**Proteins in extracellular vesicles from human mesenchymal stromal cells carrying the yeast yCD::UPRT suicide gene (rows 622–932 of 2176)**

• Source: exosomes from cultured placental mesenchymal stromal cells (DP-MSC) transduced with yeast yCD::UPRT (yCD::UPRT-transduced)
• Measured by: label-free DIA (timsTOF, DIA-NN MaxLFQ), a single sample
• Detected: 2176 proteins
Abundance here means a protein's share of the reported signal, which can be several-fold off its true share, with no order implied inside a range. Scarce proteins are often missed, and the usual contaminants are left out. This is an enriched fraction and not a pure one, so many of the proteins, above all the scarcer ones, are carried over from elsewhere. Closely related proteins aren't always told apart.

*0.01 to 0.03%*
• AARS1  usual location: cytoplasm and nucleus
• ABHD14B  usual location: cytoplasm and nucleus
• ACP1  usual location: cytoplasm
• ADSS2  usual location: cytoplasm and mitochondrion
• AGA  usual location: lysosome
• AHCY  usual location: cytoplasm and melanosome
• AKR1C1  usual location: cytoplasm and cytosol
• ALPL  usual location: cell membrane and extracellular vesicle membrane
• AMIGO2  usual location: cell membrane and nucleus
• ANGPTL2  usual location: secreted
• ANXA11  usual location: cytoplasm and melanosome
• AP1B1  usual location: Golgi and cytoplasmic vesicle
• AP2S1  usual location: cell membrane and membrane
• APEX1  usual location: nucleus and nucleolus
• APOE  usual location: secreted and extracellular space
• ARPC1A  usual location: cytoplasm and cytoskeleton
• ARPC1B  usual location: cytoplasm and cytoskeleton
• ASNS
• ASPH  usual location: endoplasmic reticulum and sarcoplasmic reticulum membrane
• ATIC  usual location: cytoplasm and cytosol
• ATOX1
• ATP6AP1  usual location: endoplasmic reticulum and cytoplasmic vesicle
• ATP6AP2  usual location: endoplasmic reticulum and lysosome
• BAG2
• C1QB  usual location: secreted and cell surface
• C1QBP  usual location: mitochondrion and nucleus
• C1QTNF5  usual location: secreted
• CAD  usual location: cytoplasm and nucleus
• CAMK2D  usual location: cell membrane and sarcolemma
• CAND1  usual location: cytoplasm and nucleus
• CAPZA1  usual location: cytoplasm and cytoskeleton
• CAST
• CCL2  usual location: secreted
• CCL5  usual location: secreted
• CCT6A  usual location: cytoplasm
• CCT7  usual location: cytoplasm
• CD47  usual location: cell membrane
• CD9  usual location: cell membrane and membrane
• CD99  usual location: membrane
• CDH13  usual location: cell membrane and cytoplasm
• CFHR2/CFHR1  usual location: secreted
• CFP  usual location: secreted
• CHID1  usual location: secreted and lysosome
• CLTB  usual location: cytoplasmic vesicle membrane and membrane
• CNN2
• COL4A1  usual location: secreted and extracellular space
• COPA  usual location: cytoplasm and Golgi
• COPB1  usual location: cytoplasm and Golgi
• COPB2  usual location: cytoplasm and cytosol
• COPG1  usual location: cytoplasm and Golgi
• COPS4  usual location: cytoplasm and nucleus
• COTL1  usual location: cytoplasm and cytoskeleton
• CPA4  usual location: secreted
• CPE  usual location: cytoplasmic vesicle and secretory vesicle
• CRIM1  usual location: secreted and cell membrane
• CRISPLD2  usual location: secreted
• CRTAP  usual location: secreted and extracellular space
• CRYZ  usual location: cytoplasm
• CTH  usual location: cytoplasm
• CTSA  usual location: lysosome
• CTSC  usual location: lysosome
• CTSF  usual location: lysosome
• CTTN  usual location: cytoplasm and cytoskeleton
• CZIB
• DARS1  usual location: cytoplasm and cytosol
• DBN1  usual location: cytoplasm and cell projection
• DCBLD2  usual location: membrane
• DCTN1  usual location: cytoplasm and cytoskeleton
• DDAH1
• DDAH2  usual location: cytoplasm and mitochondrion
• DERA  usual location: cytoplasm and cytoplasmic granule
• DPP7  usual location: lysosome and cytoplasmic vesicle
• DPYSL3  usual location: cytoplasm and cell projection
• EEA1  usual location: cytoplasm and early endosome membrane
• EHD1  usual location: recycling endosome membrane and early endosome membrane
• EHD2  usual location: cell membrane and membrane
• EIF3A  usual location: cytoplasm
• EIF3B  usual location: cytoplasm and stress granule
• EIF3CL/EIF3C  usual location: cytoplasm
• EIF3F  usual location: cytoplasm
• EML2  usual location: cytoplasm and cytoskeleton
• ENG  usual location: cell membrane
• ERP44  usual location: endoplasmic reticulum
• EXT2  usual location: Golgi and endoplasmic reticulum
• EXTL2  usual location: endoplasmic reticulum and secreted
• F13A1  usual location: cytoplasm and secreted
• FASN  usual location: cytoplasm and melanosome
• FCN3  usual location: secreted
• FERMT2  usual location: cytoplasm and cell cortex
• FH  usual location: mitochondrion and cytoplasm
• FHL1  usual location: cytoplasm and nucleus
• FUCA1  usual location: lysosome
• FUS/TAF15  usual location: nucleus
• GALNS  usual location: lysosome
• GALNT10  usual location: Golgi
• GBP1  usual location: cytoplasmic vesicle membrane and Golgi
• GNB1/GNB2/GNB4
• GNB2  usual location: cytoplasm and perinuclear region
• GNG12  usual location: cell membrane
• GOLM2  usual location: membrane
• GPS1  usual location: cytoplasm and nucleus
• GSDMA  usual location: cytoplasm and perinuclear region
• HK1  usual location: mitochondrion and cytoplasm
• HNRNPA1  usual location: nucleus and cytoplasm
• HNRNPC  usual location: nucleus
• HNRNPD  usual location: nucleus and cytoplasm
• HNRNPK  usual location: cytoplasm and nucleus
• HSPA13  usual location: microsome and endoplasmic reticulum
• HSPH1  usual location: cytoplasm
• IARS1  usual location: cytoplasm and cytosol
• IDS  usual location: lysosome
• IL1RAP  usual location: cell membrane and secreted
• ILF3  usual location: nucleus and nucleolus
• IMPA1  usual location: cytoplasm
• ITGA2  usual location: membrane
• ITGAV  usual location: cell membrane and cell junction
• JUP  usual location: cell junction and adherens junction
• KIF5B  usual location: cytoplasm and cytoskeleton
• KITLG  usual location: cell membrane and cytoplasm
• KLKB1  usual location: secreted
• KTN1  usual location: endoplasmic reticulum
• LMAN2  usual location: endoplasmic reticulum and Golgi
• LOXL4  usual location: secreted and extracellular space
• LPA
• LRG1  usual location: secreted
• LRRC17  usual location: secreted and extracellular space
• LSAMP  usual location: cell membrane
• LTBP4  usual location: secreted and extracellular space
• LYZ  usual location: secreted
• MAN2B1  usual location: lysosome
• MAP1B  usual location: cytoplasm and cytoskeleton
• MTPN  usual location: cytoplasm and nucleus
• NAXE  usual location: mitochondrion and secreted
• NFASC  usual location: cell membrane and cell junction
• NOMO2  usual location: endoplasmic reticulum
• NOTCH3  usual location: cell membrane and nucleus
• NUTF2  usual location: cytoplasm and cytosol
• OAF
• OLA1  usual location: cytoplasm and nucleus
• PAFAH1B1  usual location: cytoplasm and cytoskeleton
• PAPPA2  usual location: secreted
• PARVA  usual location: cell junction and focal adhesion
• PCDHGC3  usual location: cell membrane
• PDAP1
• PDCD1LG2  usual location: secreted and endomembrane system
• PEA15  usual location: cytoplasm
• PGM1  usual location: cytoplasm
• PGM2  usual location: cytoplasm and cytosol
• PGM3
• PHGDH
• PLD3  usual location: endoplasmic reticulum and lysosome
• PLXNB2  usual location: cell membrane
• PNP  usual location: cytoplasm
• PPP3CA  usual location: cytoplasm and cell membrane
• PRCP  usual location: lysosome
• PRG4  usual location: secreted
• PRMT1  usual location: nucleus and nucleoplasm
• PROCR  usual location: membrane
• PRSS12  usual location: secreted
• PSMC2  usual location: cytoplasm
• PSMD12
• PSMD13
• PSMD3
• PTPA  usual location: cytoplasm and nucleus
• PTS
• RAB11B  usual location: recycling endosome membrane and cytoplasmic vesicle
• RACK1  usual location: cell membrane and cytoplasm
• RAN  usual location: nucleus and cytoplasm
• RAP1B  usual location: cell membrane and cytoplasm
• RDX  usual location: cell membrane and cytoplasm
• RHOC/RHOA  usual location: cell membrane and cleavage furrow
• RNASE4  usual location: secreted
• ROBO1  usual location: cell membrane and cell projection
• RPL14  usual location: cytoplasm
• RPL15  usual location: cytoplasm
• RPL19  usual location: cytoplasm
• RPL27  usual location: cytoplasm and cytosol
• RPL30  usual location: cytoplasm
• RPL6  usual location: cytoplasm and cytosol
• RPL7A  usual location: cytoplasm
• RPS11  usual location: cytoplasm and nucleus
• RPS19  usual location: cytoplasm and nucleus
• RPS20  usual location: cytoplasm
• RPS3A  usual location: cytoplasm and nucleus
• RPS5  usual location: cytoplasm and nucleus
• RSU1
• S100A14  usual location: cytoplasm
• SARS1  usual location: cytoplasm and nucleus
• SEC23A  usual location: cytoplasmic vesicle and copii-coated vesicle membrane
• SEMA5A  usual location: membrane
• SEPTIN2  usual location: cytoplasm and cytoskeleton
• SERPINA4  usual location: secreted
• SERPINI1  usual location: secreted and cytoplasmic vesicle
• SGCE  usual location: cell membrane and sarcolemma
• SGSH  usual location: lysosome
• SIAE  usual location: lysosome and cytoplasm
• SIL1  usual location: endoplasmic reticulum
• SLC16A3  usual location: cell membrane and basolateral cell membrane
• SLIT2  usual location: secreted
• SNRPD3  usual location: cytoplasm and cytosol
• SOD2  usual location: mitochondrion
• SRSF1  usual location: cytoplasm and nucleus
• ST13  usual location: cytoplasm
• STC1  usual location: secreted
• STIP1  usual location: cytoplasm and nucleus
• STOM  usual location: cell membrane and cytoplasm
• SULF2  usual location: endoplasmic reticulum and Golgi
• SYNCRIP  usual location: cytoplasm and microsome
• TCN2  usual location: secreted
• TFG  usual location: endoplasmic reticulum
• TGOLN2  usual location: cell membrane and Golgi
• TIMP3  usual location: secreted and extracellular space
• TMA7
• TNFAIP6  usual location: secreted
• TOR1B  usual location: endoplasmic reticulum and nucleus
• TPP1  usual location: lysosome and melanosome
• TPT1  usual location: cytoplasm
• TRIM28  usual location: nucleus
• TSPAN4  usual location: cell membrane
• TSPAN9  usual location: membrane
• TUBB4B  usual location: cytoplasm and cytoskeleton
• TXNL1  usual location: cytoplasm and nucleus
• UBE2L3  usual location: nucleus and cytoplasm
• UCHL3  usual location: cytoplasm
• USP5  usual location: cytoplasm and stress granule
• VPS35  usual location: cytoplasm and membrane
• YWHAH

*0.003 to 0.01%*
• ACAA2  usual location: mitochondrion
• ADAM12  usual location: cell membrane and secreted
• AK1  usual location: cytoplasm
• ALDH1A3  usual location: cytoplasm
• AMPD2
• ANTXR1  usual location: cell membrane and cell projection
• ANXA4  usual location: zymogen granule membrane
• ASL
• ATP5F1B  usual location: mitochondrion
• CACNA2D1  usual location: membrane and cell membrane
• CAV1  usual location: Golgi and cell membrane
• CD55  usual location: cell membrane and secreted
• CDC37  usual location: cytoplasm
• CFHR1  usual location: secreted
• CHL1  usual location: cell membrane and secreted
• CMPK1  usual location: nucleus and cytoplasm
• COLGALT1  usual location: endoplasmic reticulum
• CPPED1  usual location: cytoplasm
• CRABP2  usual location: cytoplasm and endoplasmic reticulum
• CSE1L  usual location: cytoplasm and nucleus
• CTBS  usual location: lysosome
• DPYSL2  usual location: cytoplasm and cytosol
• DYNLL1  usual location: cytoplasm and cytoskeleton
• EEF1D  usual location: nucleus
• EIF1AY/EIF1AX  usual location: cytoplasm
• EIF3L  usual location: cytoplasm
• FERMT3  usual location: cell projection and podosome
• FKBP3  usual location: nucleus
• GAA  usual location: lysosome
• GALNT4  usual location: Golgi
• GFPT1
• GLUL  usual location: cytoplasm and cytosol
• GNPDA2  usual location: cytoplasm
• HEBP2  usual location: cytoplasm and mitochondrion
• HLA-C  usual location: cell membrane and endoplasmic reticulum
• HNRNPR/SYNCRIP  usual location: nucleus and microsome
• HPRT1  usual location: cytoplasm
• ITGA5  usual location: cell membrane and cell junction
• KARS1  usual location: cytoplasm and cytosol
• LAYN  usual location: membrane
• LIF  usual location: secreted
• LRRFIP1  usual location: nucleus and cytoplasm
• MAP1A  usual location: cytoplasm and cytoskeleton
• MME  usual location: cell membrane
• MYLK  usual location: cytoplasm and cell projection
• NAGK
• NRCAM  usual location: cell membrane and cell projection
• NTN4  usual location: secreted and extracellular space
• OGA  usual location: nucleus and cytoplasm
• OLFML2B  usual location: secreted
• OS9  usual location: endoplasmic reticulum
• P4HA2  usual location: endoplasmic reticulum
• PLBD2  usual location: lysosome
• PRDX3  usual location: mitochondrion and cytoplasm
• PSMD2
• PYGL  usual location: cytoplasm and cytosol
• RAB10  usual location: cytoplasmic vesicle membrane and Golgi
• RAB5A/RAB5C/RAB5B  usual location: cell membrane and early endosome membrane
• RARRES1  usual location: membrane and secreted
• RARS1  usual location: cytoplasm and cytosol
• RBBP4  usual location: nucleus and chromosome
• RECK  usual location: cell membrane
• REXO2  usual location: mitochondrion and cytoplasm
• RPL11  usual location: nucleus and nucleolus
• RPL7  usual location: cytoplasm
• RPS13  usual location: cytoplasm and nucleus
• RPS2  usual location: cytoplasm and nucleus
• RPS25  usual location: cytoplasm
• RTN3  usual location: endoplasmic reticulum and Golgi
• SAA4  usual location: secreted
• SCARB2  usual location: lysosome
• SCGB1D2  usual location: secreted
• SF3B3  usual location: nucleus
• SGCD  usual location: cell membrane and sarcolemma
• SKP1
• SND1  usual location: cytoplasm and nucleus
• SNRPD2  usual location: cytoplasm and cytosol
• SRI  usual location: cytoplasm and sarcoplasmic reticulum membrane
• SRM
• STX12  usual location: endosome membrane and Golgi
• TPD52L2
• UAP1  usual location: cytoplasm and cytosol
• UBE2V1  usual location: nucleus
• UGGT1  usual location: endoplasmic reticulum